== Myl11 – Myosin regulatory light chain 11, Rattus norvegicus ==

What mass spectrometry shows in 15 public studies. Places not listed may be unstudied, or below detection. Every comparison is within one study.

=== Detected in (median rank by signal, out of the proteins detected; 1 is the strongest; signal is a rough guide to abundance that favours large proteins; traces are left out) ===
muscle	#8 of 1400 (1 study)
gastrocnemius muscle	#5 of 400 (1 study)
plantaris muscle	#11 of 1100 (1 study)
skeletal muscle	#25 of 2600 (2 studies, 21 to 29)
cochlea	#180 of 2000 (1 study)
heart	#1000 of 4600 (3 studies, 160 to 3300)
skin	#520 of 780 (1 study)
heart left ventricle	#1600 of 3900 (1 study)
primitive heart tube	#2900 of 7100 (1 study)
cardiomyocytes	#3700 of 5500 (1 study)

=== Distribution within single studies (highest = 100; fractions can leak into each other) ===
skeletal muscle 100, heart 39, liver 1, lung 1

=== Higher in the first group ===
1 day of differentiation vs undifferentiated myoblasts [membrane-enriched fraction of rat L6 myoblast cell line differentiated into myotubes]: 1.7-fold (n=3)
3 days of differentiation vs undifferentiated myoblasts [membrane-enriched fraction of rat L6 myoblast cell line differentiated into myotubes]: 4.1-fold (n=3)
7-day myotubes vs undifferentiated myoblasts [membrane-enriched fraction of rat L6 myoblast cell line differentiated into myotubes]: 9.9-fold (n=3)

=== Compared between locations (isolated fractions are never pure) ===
defect callus with scaffold vs contralateral bone, diabetic rats, 21 days [femoral bone tissue of rats]: 2.2-fold higher (n=4)
kidney vs lung [Rattus norvegicus]: 5.7-fold lower (n=8, technical repeats)
liver vs brain [Rattus norvegicus]: 10-fold higher (n=8, technical repeats)
skeletal muscle vs liver, both fresh frozen [Rattus norvegicus]: 260-fold higher (n=4)
skeletal muscle vs heart [Rattus norvegicus]: 3.1-fold higher (n=8, technical repeats)
leg muscle vs kidney [Rattus norvegicus]: 180-fold higher (n=4)

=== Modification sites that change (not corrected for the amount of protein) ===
S16 phosphorylation (P04466): hyperosmotic stress vs untreated [differentiated rat L6 myotubes]: 3.4-fold higher (n=3)